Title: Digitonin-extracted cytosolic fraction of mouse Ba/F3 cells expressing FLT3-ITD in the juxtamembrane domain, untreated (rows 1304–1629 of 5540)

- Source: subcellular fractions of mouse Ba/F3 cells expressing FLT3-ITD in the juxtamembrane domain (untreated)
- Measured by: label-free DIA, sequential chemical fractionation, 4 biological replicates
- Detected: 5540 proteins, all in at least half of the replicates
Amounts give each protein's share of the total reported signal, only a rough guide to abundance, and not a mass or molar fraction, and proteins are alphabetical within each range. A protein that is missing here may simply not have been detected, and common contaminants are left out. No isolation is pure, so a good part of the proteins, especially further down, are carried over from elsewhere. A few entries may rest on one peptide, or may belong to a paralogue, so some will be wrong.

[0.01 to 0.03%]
gene	accession	protein_name	usual_location
4931406C07Rik	4931406C07Rik		
Acat2	Q8CAY6	Acetyl-CoA acetyltransferase, cytosolic	cytoplasm and cytosol
Acsl4	Q9QUJ7	Long-chain-fatty-acid--CoA ligase 4	mitochondrion and peroxisome
Actr10	Q9QZB7	Actin-related protein 10	cytoplasm and cytoskeleton
Actr1b	Q8R5C5	Beta-centractin	cytoplasm and cytoskeleton
Ampd2	Q9DBT5	AMP deaminase 2	
Anapc4	Q91W96	Anaphase-promoting complex subunit 4	nucleus
Anapc5	Q8BTZ4	Anaphase-promoting complex subunit 5	nucleus and cytoplasm
Ap1g1	P22892	AP-1 complex subunit gamma-1	Golgi and cytoplasmic vesicle
Ap3d1	O54774	AP-3 complex subunit delta-1	cytoplasm and Golgi
Apeh	Q8R146	Acylamino-acid-releasing enzyme	cytoplasm
Arf4	P61750	ADP-ribosylation factor 4	Golgi and membrane
Arf5	P84084	ADP-ribosylation factor 5	Golgi and cytoplasm
Arfgap1	Q9EPJ9	ADP-ribosylation factor GTPase-activating protein 1	cytoplasm and Golgi
Arhgap31	A6X8Z5	Rho GTPase-activating protein 31	cell projection and lamellipodium
Armc8	Q9DBR3	Armadillo repeat-containing protein 8	nucleus and cytoplasm
Arsb	P50429	Arylsulfatase B	lysosome and cell surface
Asph	Q8BSY0	Aspartyl/asparaginyl beta-hydroxylase	endoplasmic reticulum and sarcoplasmic reticulum membrane
Atp5pb	Q9CQQ7	ATP synthase peripheral stalk subunit b, mitochondrial	mitochondrion
Aurka	P97477	Aurora kinase A	cytoplasm and cytoskeleton
Aurkb	O70126	Aurora kinase B	nucleus and chromosome
Bccip	Q9CWI3	BRCA2 and CDKN1A-interacting protein	nucleus and cytoplasm
Bin2	D3Z6Q9	Bridging integrator 2	cytoplasm and cell projection
Bloc1s3	Q5U5M8	Biogenesis of lysosome-related organelles complex 1 subunit 3	cytoplasm
Bop1	P97452	Ribosome biogenesis protein BOP1	nucleus and nucleolus
Bub3	Q9WVA3	Mitotic checkpoint protein BUB3	nucleus and chromosome
Bysl	O54825	Bystin	cytoplasm and nucleus
Bzw1	Q9CQC6	eIF5-mimic protein 2	
Cab39	Q06138	Calcium-binding protein 39	cytoplasm
Calu	O35887	Calumenin	endoplasmic reticulum and Golgi
Capns1	O88456	Calpain small subunit 1	cytoplasm and cell membrane
Caprin1	Q60865	Caprin-1	cytoplasm and cytoplasmic ribonucleoprotein granule
Casp2	P29594	Caspase-2	
Casp8	O89110	Caspase-8	cytoplasm and nucleus
Ccdc134	Q8C7V8	Coiled-coil domain-containing protein 134	endoplasmic reticulum and secreted
Ccdc25	Q78PG9	Coiled-coil domain-containing protein 25	cell membrane and endomembrane system
Cd63	P41731	CD63 antigen	cell membrane and lysosome
Cdc23	Q8BGZ4	Cell division cycle protein 23 homolog	
Cdk9	Q99J95	Cyclin-dependent kinase 9	nucleus and cytoplasm
Cep55	Q8BT07	Centrosomal protein of 55 kDa	cytoplasm and cytoskeleton
Cggbp1	Q8BHG9	CGG triplet repeat-binding protein 1	nucleus
Ciao2b	Q9D187	Cytosolic iron-sulfur assembly component 2B	nucleus and cytoplasm
Clint1	Q99KN9	Clathrin interactor 1	cytoplasm and perinuclear region
Cnih4	Q9CX13	Protein cornichon homolog 4	membrane and endoplasmic reticulum
Cnot2	Q8C5L3	CCR4-NOT transcription complex subunit 2	cytoplasm and nucleus
Cnot9	Q9JKY0	CCR4-NOT transcription complex subunit 9	nucleus and cytoplasm
Col4a3bp	Col4a3bp		
Commd2	Q8BXC6	COMM domain-containing protein 2	cytoplasm
Commd9	Q8K2Q0	COMM domain-containing protein 9	nucleus and cytoplasmic vesicle
Copg2	Q9QXK3	Coatomer subunit gamma-2	cytoplasm and cytosol
Cpne1	Q8C166	Copine-1	nucleus and cytoplasm
Cpped1	Q8BFS6	Serine/threonine-protein phosphatase CPPED1	cytoplasm
Cryzl1	Q921W4	Quinone oxidoreductase-like protein 1	early endosome
Csde1	Q91W50	Cold shock domain-containing protein E1	cytoplasm and stress granule
Ctbp1	O88712	C-terminal-binding protein 1	cytoplasm and nucleus
Dctn6	Q9WUB4	Dynactin subunit 6	cytoplasm and cytoskeleton
Dctpp1	Q9QY93	dCTP pyrophosphatase 1	cytoplasm and cytosol
Ddx46	Q569Z5	Probable ATP-dependent RNA helicase DDX46	nucleus and cajal body
Dhx38	Dhx38		
Dlgap5	Q8K4R9	Disks large-associated protein 5	nucleus and cytoplasm
Dnaja2	Q9QYJ0	DnaJ homolog subfamily A member 2	membrane
Dohh	Q99LN9	Deoxyhypusine hydroxylase	
Dsn1	Q9CYC5	Kinetochore-associated protein DSN1 homolog	nucleus and chromosome
Dync1li1	Q8R1Q8	Cytoplasmic dynein 1 light intermediate chain 1	cytoplasm and chromosome
Echdc1	Q9D9V3	Ethylmalonyl-CoA decarboxylase	cytoplasm and cytosol
Eefsec	Q9JHW4	Selenocysteine-specific elongation factor	cytoplasm and nucleus
Ehd4	Q9EQP2	EH domain-containing protein 4	early endosome membrane and recycling endosome membrane
Eif1ad	Q3THJ3	Probable RNA-binding protein EIF1AD	nucleus
Eif2b3	Eif2b3		
Eif5	P59325	Eukaryotic translation initiation factor 5	cytoplasm
Elp3	Q9CZX0	Elongator complex protein 3	cytoplasm and nucleus
Elp5	Q99L85	Elongator complex protein 5	nucleus and cytoplasm
Enah	Q03173	Protein enabled homolog	cytoplasm and cytoskeleton
Eps15l1	Q60902	Epidermal growth factor receptor substrate 15-like 1	cell membrane and nucleus
Erh	P84089	Enhancer of rudimentary homolog	nucleus
Etnk1	Q9D4V0	Ethanolamine kinase 1	cytoplasm
Evi2b	Q8VD58	Protein EVI2B	membrane
Exoc2	Q9D4H1	Exocyst complex component 2	midbody and midbody ring
Exosc2	Q8VBV3	Exosome complex component RRP4	cytoplasm and nucleus
Exosc9	Q9JHI7	Exosome complex component RRP45	cytoplasm and nucleus
FAM120A	Q6A0A9	Constitutive coactivator of PPAR-gamma-like protein 1	cytoplasm and cell membrane
Fam50a	Q9WV03	Protein FAM50A	nucleus
Fam76b	Q80XP8	Protein FAM76B	nucleus
Fbxo30	Q8BJL1	F-box only protein 30	
Fbxo7	Q3U7U3	F-box only protein 7	cytoplasm and nucleus
Flii	Q9JJ28	Protein flightless-1 homolog	nucleus and cytoplasm
Fmnl1	Q9JL26	Formin-like protein 1	cytoplasm and cell membrane
Fubp3	Fubp3		
Fuca1	Q99LJ1	Tissue alpha-L-fucosidase	lysosome
Fxn	O35943	Frataxin, mitochondrial	mitochondrion and cytoplasm
Fxr1	Q61584	RNA-binding protein FXR1	cytoplasm and cytoplasmic ribonucleoprotein granule
Gale	Q8R059	UDP-glucose 4-epimerase	
Gdi1	P50396	Rab GDP dissociation inhibitor alpha	cytoplasm and Golgi
Gemin4	Gemin4		
Gemin5	Q8BX17	Gem-associated protein 5	nucleus and nucleoplasm
Gid8	Q9D7M1	Glucose-induced degradation protein 8 homolog	cytoplasm and nucleus
Gm5483	Gm5483		
Gnl2	Q99LH1	Nucleolar GTP-binding protein 2	nucleus and nucleolus
Gpkow	Q56A08	G-patch domain and KOW motifs-containing protein	nucleus
Gstz1	Q9WVL0	Maleylacetoacetate isomerase	cytoplasm
Gtf2e1	Q9D0D5	General transcription factor IIE subunit 1	nucleus
Gtf2e2	Q9D902	General transcription factor IIE subunit 2	nucleus
Gtf2i	Q9ESZ8	General transcription factor II-I	cytoplasm and nucleus
Haus5	Q9D786	HAUS augmin-like complex subunit 5	cytoplasm and cytoskeleton
Haus7	Q8BKT8	HAUS augmin-like complex subunit 7	cytoplasm and cytoskeleton
Hddc2	Q3SXD3	5'-deoxynucleotidase HDDC2	
Hectd1	Q69ZR2	E3 ubiquitin-protein ligase HECTD1	
Hells	Q60848	Lymphocyte-specific helicase	nucleus
Hexb	P20060	Beta-hexosaminidase subunit beta	lysosome and cytoplasmic vesicle
Hexim2	Q3TVI4	Protein HEXIM2	nucleus
Hibadh	Q99L13	3-hydroxyisobutyrate dehydrogenase, mitochondrial	mitochondrion
Hmbs	P22907	Porphobilinogen deaminase	cytoplasm and cytosol
Hmox1	P14901	Heme oxygenase 1	endoplasmic reticulum
Hnrnpr	Hnrnpr		
Hsd17b4	P51660	Peroxisomal multifunctional enzyme type 2	peroxisome
Hypk	Q9CR41	Huntingtin-interacting protein K	nucleus and cytoplasm
Iah1	Q9DB29	Isoamyl acetate-hydrolyzing esterase 1 homolog	
Iars2	Q8BIJ6	Isoleucine--tRNA ligase, mitochondrial	mitochondrion
Ifi35	Q9D8C4	Interferon-induced 35 kDa protein homolog	cytoplasm and nucleus
Inpp5d	Q9ES52	Phosphatidylinositol 3,4,5-trisphosphate 5-phosphatase 1	cytoplasm and cell membrane
Ints9	Q8K114	Integrator complex subunit 9	nucleus and cytoplasm
Ipo8	Q7TMY7	Importin-8	cytoplasm and nucleus
Irak3	Q8K4B2	Interleukin-1 receptor-associated kinase 3	cytoplasm and nucleus
Irf2bp2	E9Q1P8	Interferon regulatory factor 2-binding protein 2	cytoplasm and nucleus
Iws1	Q8C1D8	Protein IWS1 homolog	nucleus
Jak1	P52332	Tyrosine-protein kinase JAK1	endomembrane system
Kdm3b	Q6ZPY7	Lysine-specific demethylase 3B	nucleus
Kif15	Q6P9L6	Kinesin-like protein KIF15	cytoplasm and cytoskeleton
Lasp1	Q61792	LIM and SH3 domain protein 1	cytoplasm and cell cortex
Lman2	Q9DBH5	Vesicular integral-membrane protein VIP36	Golgi
Lrrc47	Q505F5	Leucine-rich repeat-containing protein 47	
Lrrfip2	Q91WK0	Leucine-rich repeat flightless-interacting protein 2	
Mad1l1	Q9WTX8	Mitotic spindle assembly checkpoint protein MAD1	nucleus and chromosome
Man2c1	Q91W89	Alpha-mannosidase 2C1	cytoplasm
Mapk12	O08911	Mitogen-activated protein kinase 12	cytoplasm and nucleus
Mapk15	Q80Y86	Mitogen-activated protein kinase 15	cytoplasm and cytoskeleton
Med7	Q9CZB6	Mediator of RNA polymerase II transcription subunit 7	nucleus
Mical1	Q8VDP3	[F-actin]-monooxygenase MICAL1	cytoplasm and cytoskeleton
Minpp1	Q9Z2L6	Multiple inositol polyphosphate phosphatase 1	endoplasmic reticulum and secreted
Mocs3	A2BDX3	Adenylyltransferase and sulfurtransferase MOCS3	cytoplasm and cytosol
Msi2	Q920Q6	RNA-binding protein Musashi homolog 2	cytoplasm
Mvk	Q9R008	Mevalonate kinase	cytoplasm and peroxisome
Mydgf	Q9CPT4	Myeloid-derived growth factor	secreted and endoplasmic reticulum
Nat2	P50295	Arylamine N-acetyltransferase 2	cytoplasm
Naxd	Q9CZ42	ATP-dependent (S)-NAD(P)H-hydrate dehydratase	mitochondrion
Ncdn	Q9Z0E0	Neurochondrin	cytoplasm and cytosol
Nckap1l	Q8K1X4	Nck-associated protein 1-like	membrane and cytoplasm
Necap2	Q9D1J1	Adaptin ear-binding coat-associated protein 2	cytoplasmic vesicle and clathrin-coated vesicle membrane
Nek9	Q8K1R7	Serine/threonine-protein kinase Nek9	cytoplasm and nucleus
Nemf	Q8CCP0	Ribosome quality control complex subunit NEMF	cytoplasm and cytosol
Nle1	Q8VEJ4	Notchless protein homolog 1	nucleus and nucleolus
Nop56	Q9D6Z1	Nucleolar protein 56	nucleus and nucleolus
Nploc4	P60670	Nuclear protein localization protein 4 homolog	cytoplasm and cytosol
Nqo2	Q9JI75	Ribosyldihydronicotinamide dehydrogenase [quinone]	cytoplasm
Nudcd2	Q9CQ48	NudC domain-containing protein 2	chromosome and centromere
Nup54	Q8BTS4	Nuclear pore complex protein Nup54	nucleus and nuclear pore complex
Nup88	Q8CEC0	Nuclear pore complex protein Nup88	nucleus and nuclear pore complex
Nvl	Q9DBY8	Nuclear valosin-containing protein-like	nucleus and nucleolus
Pde12	Q3TIU4	2',5'-phosphodiesterase 12	mitochondrion
Pdlim5	Q8CI51	PDZ and LIM domain protein 5	postsynaptic density and presynapse
Pds5a	Q6A026	Sister chromatid cohesion protein PDS5 homolog A	nucleus
Pet2	Pet2		
Pgghg	Q8BP56	Protein-glucosylgalactosylhydroxylysine glucosidase	
Pgm3	Q9CYR6	Phosphoacetylglucosamine mutase	
Phax	Q9JJT9	Phosphorylated adapter RNA export protein	nucleus and nucleoplasm
Phf6	Q9D4J7	PHD finger protein 6	nucleus and nucleolus
Phldb1	Q6PDH0	Pleckstrin homology-like domain family B member 1	
Pih1d1	Q9CQJ2	PIH1 domain-containing protein 1	nucleus
Pip4k2b	Q80XI4	Phosphatidylinositol 5-phosphate 4-kinase type-2 beta	endoplasmic reticulum and cell membrane
Pithd1	Q8BWR2	PITH domain-containing protein 1	cytoplasm
Pla2g15	Q8VEB4	Lysosomal phospholipase A and acyltransferase	secreted and lysosome
Plaa	P27612	Phospholipase A-2-activating protein	nucleus and cytoplasm
Plcb3	P51432	1-phosphatidylinositol 4,5-bisphosphate phosphodiesterase beta-3	cytoplasm and membrane
Pld3	O35405	5'-3' exonuclease PLD3	endoplasmic reticulum and lysosome
Plekha5	Plekha5		
Plod3	Q9R0E1	Multifunctional procollagen lysine hydroxylase and glycosyltransferase LH3	rough endoplasmic reticulum and endoplasmic reticulum
Pole3	Q9JKP7	DNA polymerase epsilon subunit 3	nucleus
Polr2a	P08775	DNA-directed RNA polymerase II subunit RPB1	nucleus and cytoplasm
Pop1	Pop1		
Ppcs	Q8VDG5	Phosphopantothenate--cysteine ligase	
Ppp2r1b	Q7TNP2	Serine/threonine-protein phosphatase 2A 65 kDa regulatory subunit A beta isoform	
Prim1	P20664	DNA primase small subunit	
Prkar2a	P12367	cAMP-dependent protein kinase type II-alpha regulatory subunit	cytoplasm and cell membrane
Prkar2b	P31324	cAMP-dependent protein kinase type II-beta regulatory subunit	cytoplasm and cell membrane
Prkci	Q62074	Protein kinase C iota type	cytoplasm and membrane
Prps2	Q9CS42	Ribose-phosphate pyrophosphokinase 2	
Psma7	Q9Z2U0	Proteasome subunit alpha type-7	cytoplasm and nucleus
Psmb7	P70195	Proteasome subunit beta type-7	cytoplasm and nucleus
Ptbp3	Q8BHD7	Polypyrimidine tract-binding protein 3	
Ptgr1	Q91YR9	Prostaglandin reductase 1	cytoplasm
Ptpn2	Q06180	Tyrosine-protein phosphatase non-receptor type 2	endoplasmic reticulum and nucleus
Pum1	Q80U78	Pumilio homolog 1	cytoplasm and p-body
Pum2	Q80U58	Pumilio homolog 2	cytoplasm and cytoplasmic granule
Pum3	Q8BKS9	Pumilio homolog 3	nucleus and nucleolus
Qki	Q9QYS9	KH domain-containing RNA-binding protein QKI	cytoplasm and nucleus
Qtrt2	B8ZXI1	Queuine tRNA-ribosyltransferase accessory subunit 2	cytoplasm and mitochondrion
Rab35	Q6PHN9	Ras-related protein Rab-35	cell membrane and membrane
Ranbp2	Q9ERU9	E3 SUMO-protein ligase RanBP2	nucleus and nuclear pore complex
Rer1	Q9CQU3	Protein RER1	Golgi
Rexo2	Q9D8S4	Oligoribonuclease, mitochondrial	mitochondrion and cytoplasm
Rfc2	Q9WUK4	Replication factor C subunit 2	nucleus
Rhog	P84096	Rho-related GTP-binding protein RhoG	cell membrane
Rnaseh1	O70338	Ribonuclease H1	cytoplasm
Rock2	P70336	Rho-associated protein kinase 2	cytoplasm and cell membrane
Rps6ka1	P18653	Ribosomal protein S6 kinase alpha-1	nucleus and cytoplasm
Rwdd2b	Q99M03	RWD domain-containing protein 2B	
S100a6	P14069	Protein S100-A6	nucleus and cytoplasm
Sar1b	Q9CQC9	Small COPII coat GTPase SAR1B	endoplasmic reticulum and Golgi
Sbds	P70122	Ribosome maturation protein SBDS	cytoplasm and nucleus
Sec22b	O08547	Vesicle-trafficking protein SEC22b	endoplasmic reticulum and Golgi
Sec24d	Sec24d		
Sec61a1	P61620	Protein transport protein Sec61 subunit alpha isoform 1	endoplasmic reticulum
Senp3	Q9EP97	Sentrin-specific protease 3	nucleus and nucleolus
Sep-06	Sep-06		
Sf3a1	Q8K4Z5	Splicing factor 3A subunit 1	nucleus
Sh3gl1	Q62419	Endophilin-A2	cytoplasm and early endosome membrane
Sirt2	Q8VDQ8	NAD-dependent protein deacetylase sirtuin-2	nucleus and cytoplasm
Slc16a1	P53986	Monocarboxylate transporter 1	cell membrane and basolateral cell membrane
Smap2	Q7TN29	Stromal membrane-associated protein 2	cytoplasm
Smc3	Q9CW03	Structural maintenance of chromosomes protein 3	nucleus and chromosome
Sms	P97355	Spermine synthase	
Snapin	Q9Z266	SNARE-associated protein Snapin	membrane and cytoplasm
Snrnp40	Q6PE01	U5 small nuclear ribonucleoprotein 40 kDa protein	nucleus
Snx1	Q9WV80	Sorting nexin-1	endosome membrane and Golgi
Sod2	P09671	Superoxide dismutase [Mn], mitochondrial	mitochondrion
Srp72	Srp72		
Ssu72	Q9CY97	RNA polymerase II subunit A C-terminal domain phosphatase SSU72	nucleus and cytoplasm
Stard4	Q99JV5	StAR-related lipid transfer protein 4	
Stat3	P42227	Signal transducer and activator of transcription 3	cytoplasm and nucleus
Stk26	Q99JT2	Serine/threonine-protein kinase 26	cytoplasm and Golgi
Stx12	Q9ER00	Syntaxin-12	endosome membrane and Golgi
Stxbp5	Q8K400	Syntaxin-binding protein 5	cytoplasm and cell membrane
Suclg1	Q9WUM5	Succinate--CoA ligase [ADP/GDP-forming] subunit alpha, mitochondrial	mitochondrion
Sumo1	P63166	Small ubiquitin-related modifier 1	nucleus and cytoplasm
Swi5	Q8K3D3	DNA repair protein SWI5 homolog	nucleus
Syk	P48025	Tyrosine-protein kinase SYK	cell membrane and cytoplasm
Tex30	Q3TUU5	Testis-expressed protein 30	
Tfdp1	Q08639	Transcription factor Dp-1	nucleus and cytoplasm
Tfg	Tfg		
Tln2	Q71LX4	Talin-2	cytoplasm and cell junction
Tnfaip8	Q921Z5	Tumor necrosis factor alpha-induced protein 8	cytoplasm
Top2a	Q01320	DNA topoisomerase 2-alpha	cytoplasm and nucleus
Tpm1	P58771	Tropomyosin alpha-1 chain	cytoplasm and cytoskeleton
Trmt11	Q9CWH5	tRNA (guanine(10)-N(2))-methyltransferase TRMT11	cytoplasm
Tsr2	Q8C8T8	Pre-rRNA-processing protein TSR2 homolog	
Tubgcp2	Q921G8	Gamma-tubulin complex component 2	cytoplasm and cytoskeleton
Twf1	Q91YR1	Twinfilin-1	cytoplasm and cytoskeleton
Uap1l1	Q3TW96	UDP-N-acetylhexosamine pyrophosphorylase-like protein 1	
Ube2b	P63147	Ubiquitin-conjugating enzyme E2 B	cell membrane and nucleus
Ube2t	Q9CQ37	Ubiquitin-conjugating enzyme E2 T	nucleus
Ubl4a	P21126	Ubiquitin-like protein 4A	cytoplasm and cytosol
Ufm1	P61961	Ubiquitin-fold modifier 1	nucleus and cytoplasm
Uso1	Q9Z1Z0	General vesicular transport factor p115	cytoplasm and cytosol
Usp9x	P70398	Ubiquitin carboxyl-terminal hydrolase 9X	cytoplasm and cytosol
Vipas39	Q8BGQ1	Spermatogenesis-defective protein 39 homolog	cytoplasm and cytoplasmic vesicle
Vps13c	Q8BX70	Intermembrane lipid transfer protein VPS13C	mitochondrion and lipid droplet
Vps26b	Q8C0E2	Vacuolar protein sorting-associated protein 26B	cytoplasm and membrane
Vti1a	O89116	Vesicle transport through interaction with t-SNAREs homolog 1A	Golgi
Wdr73	Q9CWR1	Integrator complex assembly factor WDR73	cytoplasm and cytoskeleton
Wdr82	Q8BFQ4	WD repeat-containing protein 82	nucleus and chromosome
Xpo4	Q9ESJ0	Exportin-4	cytoplasm and nucleus
Ywhah	P68510	14-3-3 protein eta	cytoplasm
Zc3h4	Q6ZPZ3	Zinc finger CCCH domain-containing protein 4	chromosome
Zfpm1	O35615	Zinc finger protein ZFPM1	nucleus
Zranb2	Q9R020	Zinc finger Ran-binding domain-containing protein 2	nucleus

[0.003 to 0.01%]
gene	protein_id	name	usual_location
Aagab	Q8R2R3	Alpha- and gamma-adaptin-binding protein p34	cytoplasm and cytosol
Acin1	Q9JIX8	Apoptotic chromatin condensation inducer in the nucleus	nucleus and nucleoplasm
Adprhl2	Adprhl2		
Arfgap2	Q99K28	ADP-ribosylation factor GTPase-activating protein 2	cytoplasm and Golgi
Arhgap25	Q8BYW1	Rho GTPase-activating protein 25	
Atp6v1h	Q8BVE3	V-type proton ATPase subunit H	cytoplasmic vesicle and clathrin-coated vesicle membrane
Atxn3	Q9CVD2	Ataxin-3	nucleus and lysosome
Brcc3	P46737	Lys-63-specific deubiquitinase BRCC36	nucleus and cytoplasm
Bud23	Q9CY21	18S rRNA (guanine-N(7))-methyltransferase	nucleus and nucleoplasm
Carhsp1	Q9CR86	Calcium-regulated heat stable protein 1	cytoplasm and p-body
Cnot11	Q9CWN7	CCR4-NOT transcription complex subunit 11	cytoplasm and nucleus
Csnk1a1	Q8BK63	Casein kinase I isoform alpha	cytoplasm and cytoskeleton
Cstf1	Q99LC2	Cleavage stimulation factor subunit 1	nucleus
Ddhd2	Q80Y98	Triacylglycerol hydrolase DDHD2	cytoplasm and cytosol
Ddx17	Q501J6	Probable ATP-dependent RNA helicase DDX17	nucleus and nucleolus
Ddx18	Q8K363	ATP-dependent RNA helicase DDX18	nucleus and nucleolus
Dera	Q91YP3	Deoxyribose-phosphate aldolase	cytoplasm and cytoplasmic granule
Dhx29	Q6PGC1	ATP-dependent RNA helicase DHX29	cytoplasm
Dld	O08749	Dihydrolipoyl dehydrogenase, mitochondrial	mitochondrion and nucleus
Dnaaf5	B9EJR8	Dynein axonemal assembly factor 5	cytoplasm and cytoplasmic granule
Dus3l	Q91XI1	tRNA-dihydrouridine(47) synthase [NAD(P)(+)]-like	
Elmo1	Q8BPU7	Engulfment and cell motility protein 1	cytoplasm and cell membrane
Eloc	P83940	Elongin-C	nucleus
Erap1	Q9EQH2	Endoplasmic reticulum aminopeptidase 1	endoplasmic reticulum
Exoc7	O35250	Exocyst complex component 7	cytoplasm and cytosol
Exosc3	Q7TQK4	Exosome complex component RRP40	cytoplasm and nucleus
Get4	Q9D1H7	Golgi to ER traffic protein 4 homolog	cytoplasm and cytosol
Glyr1	Q922P9	Cytokine-like nuclear factor N-PAC	nucleus and chromosome
Hspa14	Q99M31	Heat shock 70 kDa protein 14	cytoplasm and cytosol
Mapkapk3	Q3UMW7	MAP kinase-activated protein kinase 3	nucleus and cytoplasm
Mon2	Q80TL7	Protein MON2 homolog	early endosome membrane
Msra	Q9D6Y7	Mitochondrial peptide methionine sulfoxide reductase	mitochondrion and cytoplasm
Nelfe	P19426	Negative elongation factor E	nucleus and chromosome
Nisch	Q80TM9	Nischarin	cell membrane and cytoplasm
Nup214	Q80U93	Nuclear pore complex protein Nup214	nucleus and nuclear pore complex
Otud4	B2RRE7	OTU domain-containing protein 4	cytoplasm and nucleus
Pdlim7	Q3TJD7	PDZ and LIM domain protein 7	cytoplasm and cytoskeleton
Plcb2	A3KGF7	1-phosphatidylinositol 4,5-bisphosphate phosphodiesterase beta-2	
Polr1c	P52432	DNA-directed RNA polymerases I and III subunit RPAC1	nucleus and cytoplasm
Polr2m	Q6P6I6	DNA-directed RNA polymerase II subunit GRINL1A	nucleus
Ppih	Q9D868	Peptidyl-prolyl cis-trans isomerase H	nucleus and cytoplasm
Ppp2r2d	Q925E7	Serine/threonine-protein phosphatase 2A 55 kDa regulatory subunit B delta isoform	cytoplasm
Prrc2c	Q3TLH4	Protein PRRC2C	cytoplasm and stress granule
Rab3gap2	Q8BMG7	Rab3 GTPase-activating protein non-catalytic subunit	cytoplasm and endoplasmic reticulum
Rgs18	Q99PG4	Regulator of G-protein signaling 18	cytoplasm
Riox2	Q8CD15	Ribosomal oxygenase 2	nucleus and nucleolus
Rnf213	E9Q555	E3 ubiquitin-protein ligase RNF213	cytoplasm and cytosol
Rtn4	Q99P72	Reticulon-4	endoplasmic reticulum and cell membrane
Sar1a	P36536	Small COPII coat GTPase SAR1A	endoplasmic reticulum and Golgi
Sart3	Q9JLI8	Spliceosome associated factor 3, U4/U6 recycling protein	nucleus and nucleoplasm
Sf3b4	Q8QZY9	Splicing factor 3B subunit 4	nucleus
Srp9	P49962	Signal recognition particle 9 kDa protein	cytoplasm
Srpk1	O70551	SRSF protein kinase 1	cytoplasm and nucleus
Srsf5	O35326	Serine/arginine-rich splicing factor 5	nucleus
Stk4	Q9JI11	Serine/threonine-protein kinase 4	cytoplasm and nucleus
Thada	A8C756	tRNA (32-2'-O)-methyltransferase regulator THADA	
Tpd52	Q62393	Tumor protein D52	
Ubash3b	Q8BGG7	Ubiquitin-associated and SH3 domain-containing protein B	cytoplasm and nucleus
Ube2o	Q6ZPJ3	(E3-independent) E2 ubiquitin-conjugating enzyme UBE2O	cytoplasm and nucleus
Ube2v2	Q9D2M8	Ubiquitin-conjugating enzyme E2 variant 2	
Wdr48	Q8BH57	WD repeat-containing protein 48	nucleus and cytoplasm